## Sus scrofa COPE, Coatomer subunit epsilon

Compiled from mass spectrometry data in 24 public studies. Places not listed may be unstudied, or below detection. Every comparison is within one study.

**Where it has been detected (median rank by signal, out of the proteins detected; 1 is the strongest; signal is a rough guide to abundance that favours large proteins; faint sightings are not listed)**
- artery; #250 of 2100 (1 study)
- stomach fundus; #370 of 2400 (1 study)
- liver; #660 of 5600 (1 study)
- IPEC-J2 cells; #440 of 2000 (1 study)
- pituitary gland; #880 of 6400 (1 study)
- IPEC-J2 cells (Sus scrofa with Salmonella enterica); #510 of 2100 (1 study)
- endometrium; #930 of 5100 (1 study)
- cerebral cortex; #890 of 4600 (1 study)
- airway leukocytes; #660 of 2400 (1 study)
- jejunum; #820 of 3500 (1 study)
- jejunum (Sus scrofa domesticus with Porcine epidemic diarrhea virus); #490 of 1300 (1 study)
- lung; #910 of 4200 (2 studies, 670 to 1100)
- jejunum; #530 of 1300 (1 study)
- longissimus dorsi muscle; #1100 of 5100 (1 study)
- breast; #710 of 2200 (1 study)
- pancreatic ductal organoids; #1400 of 8300 (1 study)
- distal colon; #930 of 3200 (1 study)
- lung lower lobe; #940 of 3200 (1 study)
- cecum; #1000 of 3500 (1 study)
- lung upper lobe; #920 of 2900 (1 study)
- lung; #1200 of 4600 (1 study)
- oocytes; #720 of 1700 (1 study)
- vocal fold; #720 of 1600 (1 study)
- proximal colon; #1100 of 3500 (1 study)
- pancreas; #1600 of 6500 (2 studies, 540 to 2700)
- anterior pituitary cells; #1600 of 6400 (1 study)
- ileum; #1200 of 3300 (1 study)
- peripheral blood mononuclear cells; #1200 of 2800 (1 study)
- kidney; #1400 of 3300 (1 study)
- duodenum; #1400 of 3500 (1 study)
- stomach pylorus; #1600 of 3000 (1 study)
- granulosa cells; #2000 of 4300 (1 study)
- caudate nucleus; #2500 of 5100 (1 study)
- heart left ventricle; #2300 of 3500 (1 study)

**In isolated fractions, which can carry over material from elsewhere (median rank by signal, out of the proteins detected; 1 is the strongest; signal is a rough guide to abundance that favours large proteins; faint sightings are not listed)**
- artery, decellularized extracellular matrix; #210 of 2400 (1 study)

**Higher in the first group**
- Duchenne muscular dystrophy model (DMD exon 52 deletion) vs wild type [skeletal muscle (tibialis cranialis) of 3.5-month-old pigs]: 1.5x (n=3)

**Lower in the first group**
- 6 months vs 0 months old, large-body Lijiang pigs [longissimus dorsi muscle of large-body Lijiang pigs]: 1.6x (n=3)